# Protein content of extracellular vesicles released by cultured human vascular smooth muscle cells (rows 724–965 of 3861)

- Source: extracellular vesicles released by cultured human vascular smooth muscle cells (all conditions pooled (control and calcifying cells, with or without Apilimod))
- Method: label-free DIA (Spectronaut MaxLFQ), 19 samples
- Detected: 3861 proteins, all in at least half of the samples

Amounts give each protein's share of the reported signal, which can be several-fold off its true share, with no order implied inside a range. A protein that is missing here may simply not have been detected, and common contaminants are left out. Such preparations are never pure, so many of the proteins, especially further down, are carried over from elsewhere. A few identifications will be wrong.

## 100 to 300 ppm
- ACO2 [Q99798] — usual location: mitochondrion
- ACP1 [P24666] — usual location: cytoplasm
- ACSL3 [O95573] — usual location: mitochondrion and peroxisome
- ADD1 [P35611] — usual location: cytoplasm and cytoskeleton
- ADD3 [Q9UEY8] — usual location: cytoplasm and cytoskeleton
- ADGRE5 [P48960] — usual location: cell membrane and secreted
- ADSL [P30566]
- AFG2A [Q8NB90] — usual location: cytoplasm and mitochondrion
- AIMP1 [Q12904] — usual location: nucleus and cytoplasm
- AK4 [P27144] — usual location: mitochondrion
- ALDH16A1 [Q8IZ83]
- ALDH9A1 [P49189] — usual location: cytoplasm and cytosol
- ANGPTL2 [Q9UKU9] — usual location: secreted
- ANO6 [Q4KMQ2] — usual location: cell membrane
- ANP32B [Q92688] — usual location: nucleus and cytoplasm
- AP1M1 [Q2KJ81] — usual location: cytoplasmic vesicle and clathrin-coated vesicle membrane
- AP3B1 [O00203] — usual location: cytoplasmic vesicle and clathrin-coated vesicle membrane
- ARF5 [P84085] — usual location: Golgi and cytoplasm
- ARHGAP1 [Q07960] — usual location: cytoplasm
- ATL3 [Q6DD88] — usual location: endoplasmic reticulum
- ATP5F1D [P30049] — usual location: mitochondrion
- ATP5PD [O75947] — usual location: mitochondrion
- ATP6AP1 [Q15904] — usual location: endoplasmic reticulum and cytoplasmic vesicle
- ATP6AP2 [O75787] — usual location: endoplasmic reticulum and lysosome
- BAG2 [O95816]
- BGN [P21810] — usual location: secreted and extracellular space
- BMP1 [P13497] — usual location: Golgi and secreted
- BZW1 [Q7L1Q6]
- C3 [P01024] — usual location: secreted and cell surface
- C4B [P0C0L5] — usual location: secreted and synapse
- CAPN2 [P17655] — usual location: cytoplasm and cell membrane
- CAPZA2 [P47755]
- CD58 [P19256] — usual location: cell membrane
- CDC37 [Q16543] — usual location: cytoplasm
- CHP1 [Q3SYS6] — usual location: nucleus and cytoplasm
- CLDND1 [Q9NY35] — usual location: cell junction and tight junction
- CMPK1 [P30085] — usual location: nucleus and cytoplasm
- CNN2 [Q99439]
- CNOT3 [O75175] — usual location: cytoplasm and nucleus
- COLGALT1 [Q8NBJ5] — usual location: endoplasmic reticulum
- COMT [P21964] — usual location: cytoplasm and cell membrane
- COPE [O14579] — usual location: cytoplasm and Golgi
- COPS4 [Q3SZA0] — usual location: cytoplasm and nucleus
- COPZ1 [P35604] — usual location: cytoplasm and Golgi
- CORO1B [Q9BR76] — usual location: cytoplasm and cytoskeleton
- COX4I1 [P13073] — usual location: mitochondrion
- COX5B [P10606] — usual location: mitochondrion
- CRTAP [O75718] — usual location: secreted and extracellular space
- CSRP1 [P21291] — usual location: nucleus
- CTNNA1 [P35221] — usual location: cytoplasm and cytoskeleton
- DAG1 [Q14118] — usual location: secreted and extracellular space
- DCTN1 [Q14203] — usual location: cytoplasm and cytoskeleton
- DDAH1 [O94760]
- DDB1 [A1A4K3] — usual location: cytoplasm and nucleus
- DNAJB11 [Q9UBS4] — usual location: endoplasmic reticulum
- DNM2 [P50570] — usual location: cytoplasm and cytoskeleton
- DYNLL1 [P61285] — usual location: cytoplasm and cytoskeleton
- EEF1B2 [P24534]
- EEF1E1 [O43324] — usual location: cytoplasm and cytosol
- EGFR [P00533] — usual location: cell membrane and endoplasmic reticulum
- EIF3I [Q13347] — usual location: cytoplasm
- ELOB [Q15370] — usual location: nucleus
- ERO1A [Q96HE7] — usual location: endoplasmic reticulum and Golgi
- ESYT2 [A0FGR8] — usual location: cell membrane and endoplasmic reticulum
- FABP3 [P05413] — usual location: cytoplasm
- FAS [P25445] — usual location: cell membrane and membrane raft
- FBL [P22087] — usual location: nucleus and nucleolus
- FDXR [P22570] — usual location: mitochondrion
- FEN1 [P39748] — usual location: nucleus and nucleolus
- FKBP10 [Q96AY3] — usual location: endoplasmic reticulum
- FTL [P02792] — usual location: cytoplasmic vesicle and autophagosome
- FXR2 [P51116] — usual location: cytoplasm and cytoplasmic ribonucleoprotein granule
- GABARAPL2 [P60519] — usual location: cytoplasmic vesicle and autophagosome
- GALNT2 [Q10471] — usual location: Golgi and secreted
- GCN1 [Q92616] — usual location: cytoplasm
- GFPT1 [Q06210]
- GGT5 [P36269] — usual location: membrane
- GLG1 [Q92896] — usual location: Golgi and cytoplasm
- GLUD1 [P00367] — usual location: mitochondrion and endoplasmic reticulum
- GMPPB [Q9Y5P6] — usual location: cytoplasm
- GMPS [P49915] — usual location: cytoplasm and cytosol
- GNAI1 [P63096] — usual location: nucleus and cytoplasm
- GNPDA1 [P46926] — usual location: cytoplasm
- GOLGA7 [Q5EA55] — usual location: Golgi
- GPC6 [Q9Y625] — usual location: cell membrane and secreted
- GPS1 [Q13098] — usual location: cytoplasm and nucleus
- GRHPR [Q9UBQ7]
- GSTM3 [P21266] — usual location: cytoplasm
- H1-0 [P07305] — usual location: nucleus and chromosome
- HACD3 [Q9P035] — usual location: endoplasmic reticulum
- HADHB [P55084] — usual location: mitochondrion and endoplasmic reticulum
- HAS1 [Q92839] — usual location: membrane
- HMGA1 [P17096] — usual location: nucleus and chromosome
- HNRNPA3 [P51991] — usual location: nucleus
- HNRNPDL [O14979] — usual location: nucleus and cytoplasm
- HNRNPH1 [P31943] — usual location: nucleus and nucleoplasm
- HNRNPH3 [P31942] — usual location: nucleus
- HNRNPM [P52272] — usual location: nucleus and nucleolus
- HPRT1 [P00492] — usual location: cytoplasm
- HSD17B4 [P51659] — usual location: peroxisome
- HSPH1 [Q92598] — usual location: cytoplasm
- IDH1 [O75874] — usual location: cytoplasm and cytosol
- IFIT2 [P09913] — usual location: cytoplasm and endoplasmic reticulum
- IGF2R [P11717] — usual location: Golgi and endosome membrane
- IGFBP7 [Q16270] — usual location: secreted
- IL6ST [P40189] — usual location: cell membrane and secreted
- IPO5 [O00410] — usual location: cytoplasm and nucleus
- IPO7 [O95373] — usual location: cytoplasm and nucleus
- ITGA7 [Q13683] — usual location: membrane
- ITM2C [Q9NQX7] — usual location: lysosome and cell membrane
- JAM3 [Q9BX67] — usual location: cell membrane and cell junction
- KDELR2 [P33947] — usual location: endoplasmic reticulum and Golgi
- LAMA4 [Q16363] — usual location: secreted and extracellular space
- LAMTOR1 [Q6IAA8] — usual location: lysosome and late endosome membrane
- LMAN1 [P49257] — usual location: endoplasmic reticulum and Golgi
- LNPEP [Q9UIQ6] — usual location: cell membrane and secreted
- LRP10 [Q7Z4F1] — usual location: membrane and coated pit
- LRPAP1 [P30533] — usual location: rough endoplasmic reticulum lumen and endoplasmic reticulum
- LSS [P48449] — usual location: endoplasmic reticulum
- LTA4H [P09960] — usual location: cytoplasm
- MACROH2A2 [Q9P0M6] — usual location: nucleus and chromosome
- MAMDC2 [Q7Z304] — usual location: secreted and extracellular space
- MAN1A1 [P33908] — usual location: Golgi
- MAP4 [P27816] — usual location: cytoplasm and cytoskeleton
- MT-CO2 [P00403] — usual location: mitochondrion
- MVD [P53602] — usual location: cytoplasm
- MYADM [Q96S97] — usual location: membrane
- MYDGF [Q969H8] — usual location: secreted and endoplasmic reticulum
- NANS [Q9NR45]
- NAP1L4 [Q99733] — usual location: nucleus and cytoplasm
- NCKAP1 [Q9Y2A7] — usual location: cell membrane and cell projection
- NRAS [A0AAA9T9H0]
- NUDC [Q9Y266] — usual location: cytoplasm and cytoskeleton
- NUTF2 [P61970] — usual location: cytoplasm and cytosol
- OAS3 [Q9Y6K5] — usual location: cytoplasm and nucleus
- OAT [P04181] — usual location: mitochondrion
- OPTN [Q96CV9] — usual location: cytoplasm and perinuclear region
- OSMR [Q99650] — usual location: membrane
- OXCT1 [P55809] — usual location: mitochondrion
- P3H1 [Q32P28] — usual location: endoplasmic reticulum and secreted
- PAFAH1B1 [P43034] — usual location: cytoplasm and cytoskeleton
- PAFAH1B3 [Q15102] — usual location: cytoplasm
- PDLIM5 [Q96HC4] — usual location: postsynaptic density and presynapse
- PEF1 [Q9UBV8] — usual location: cytoplasm and endoplasmic reticulum
- PGM1 [P36871] — usual location: cytoplasm
- PGM3 [O95394]
- PHPT1 [Q9NRX4] — usual location: cytoplasm
- PLSCR3 [Q9NRY6] — usual location: mitochondrion and nucleus
- POSTN [Q15063] — usual location: Golgi and secreted
- PPP1CA [P62136] — usual location: cytoplasm and nucleus
- PPP2R2A [P63151]
- PRKACB [P05131] — usual location: cytoplasm and cell membrane
- PRKAR2A [P13861] — usual location: cytoplasm and cell membrane
- PRKCA [P17252] — usual location: cytoplasm and cell membrane
- PRKDC [P78527] — usual location: nucleus and nucleolus
- PRMT1 [Q99873] — usual location: nucleus and nucleoplasm
- PRPF19 [Q9UMS4] — usual location: nucleus and nucleoplasm
- PSAT1 [Q9Y617]
- PSMB5 [P28074] — usual location: cytoplasm and nucleus
- PSMB9 [P28065] — usual location: cytoplasm and nucleus
- PSMC3 [P17980] — usual location: cytoplasm and nucleus
- PSMD8 [P48556]
- PTMA [P01252] — usual location: nucleus
- PTPRA [P18433] — usual location: cell membrane and cell junction
- RAB27A [P51159] — usual location: membrane and melanosome
- RAB32 [Q13637] — usual location: mitochondrion and cytoplasmic vesicle
- RAB5B [P61020] — usual location: cell membrane and early endosome membrane
- RAD23B [P54727] — usual location: nucleus and cytoplasm
- RCN3 [Q96D15] — usual location: endoplasmic reticulum
- RDH11 [Q8TC12] — usual location: endoplasmic reticulum
- RECQL [P46063] — usual location: nucleus
- REXO2 [Q9Y3B8] — usual location: mitochondrion and cytoplasm
- RHOA [P61585] — usual location: cell membrane and cytoplasm
- RPL37A [P61513] — usual location: cytoplasm
- RPS10 [P46783] — usual location: cytoplasm and nucleus
- RPS15 [P62841] — usual location: cytoplasm
- RPS17 [P08708] — usual location: cytoplasm and nucleus
- RPS21 [P63220] — usual location: cytoplasm and cytosol
- S100A13 [Q99584] — usual location: cytoplasm and secreted
- SEC11A [P67810] — usual location: endoplasmic reticulum
- SEC24C [P53992] — usual location: cytoplasmic vesicle and copii-coated vesicle membrane
- SEC61G [P60059] — usual location: endoplasmic reticulum
- SERINC3 [Q13530] — usual location: cell membrane and Golgi
- SERPINB6 [P35237] — usual location: cytoplasm
- SERPING1 [P05155] — usual location: secreted
- SERPINH1 [P50454] — usual location: endoplasmic reticulum
- SF3B3 [A0JN52] — usual location: nucleus
- SFPQ [P23246] — usual location: nucleus and cytoplasm
- SLC12A2 [P55011] — usual location: basolateral cell membrane
- SLC25A1 [P53007] — usual location: mitochondrion
- SNAP23 [O00161] — usual location: cell membrane and synapse
- SNRPB/SNRPN [P14678] — usual location: cytoplasm and cytosol
- SNRPD3 [P62318] — usual location: cytoplasm and cytosol
- SNX1 [Q13596] — usual location: endosome membrane and Golgi
- SNX6 [Q9UNH7] — usual location: early endosome and early endosome membrane
- SNX9 [Q9Y5X1] — usual location: cytoplasmic vesicle membrane and cell membrane
- SPCS3 [P61009] — usual location: endoplasmic reticulum
- SQOR [Q9Y6N5] — usual location: mitochondrion
- SRGN [P10124] — usual location: cytoplasmic granule and cytolytic granule
- SRM [P19623]
- SRP68 [Q9UHB9] — usual location: cytoplasm and nucleus
- SRSF4 [Q08170] — usual location: nucleus
- SRSF7 [Q16629] — usual location: nucleus and cytoplasm
- SSB [P05455] — usual location: nucleus
- SSR4 [P51571] — usual location: endoplasmic reticulum
- STARD3NL [O95772] — usual location: late endosome membrane
- STMN1 [P16949] — usual location: cytoplasm and cytoskeleton
- STOML2 [Q9UJZ1] — usual location: cell membrane and mitochondrion
- STRAP [Q9Y3F4] — usual location: cytoplasm and nucleus
- STT3A [P46977] — usual location: endoplasmic reticulum
- STX12 [Q86Y82] — usual location: endosome membrane and Golgi
- STX4 [Q12846] — usual location: cell membrane and cell projection
- STX7 [O15400] — usual location: early endosome membrane
- SUCLG1 [P53597] — usual location: mitochondrion
- SYNCRIP [O60506] — usual location: cytoplasm and microsome
- SYNGR1 [O43759] — usual location: cytoplasmic vesicle and secretory vesicle
- SYPL1 [Q16563] — usual location: cytoplasmic vesicle membrane and melanosome
- TES [Q9UGI8] — usual location: cytoplasm and cell junction
- THBS1 [P07996] — usual location: secreted and cell surface
- THBS2 [P35442]
- TM9SF3 [Q9HD45] — usual location: membrane
- TM9SF4 [Q92544] — usual location: membrane and Golgi
- TMEM43 [Q9BTV4] — usual location: endoplasmic reticulum and nucleus
- TMEM47 [Q1JPA3] — usual location: membrane and cell junction
- TPD52L2 [O43399]
- TSG101 [Q99816] — usual location: cytoplasm and early endosome membrane
- TSPAN4 [O14817] — usual location: cell membrane
- TXNRD1 [Q16881] — usual location: cytoplasm and nucleus
- UBE2L3 [P68036] — usual location: nucleus and cytoplasm
- UPF2 [Q9HAU5] — usual location: cytoplasm and perinuclear region
- USO1 [O60763] — usual location: cytoplasm and cytosol
- USP5 [P45974] — usual location: cytoplasm and stress granule
- USP9X [Q93008] — usual location: cytoplasm and cytosol
- VAPB [O95292] — usual location: endoplasmic reticulum
- VASN [Q6EMK4] — usual location: membrane and secreted
- XPNPEP1 [Q9NQW7] — usual location: cytoplasm and cytosol
- XRCC5 [P13010] — usual location: nucleus and nucleolus
- XRCC6 [P12956] — usual location: nucleus and chromosome
- YKT6 [O15498] — usual location: cytoplasm and cytosol
- YWHAH [Q04917]
- ZDHHC20 [Q5W0Z9] — usual location: Golgi and cell membrane
- ZYX [Q15942] — usual location: cytoplasm and cytoskeleton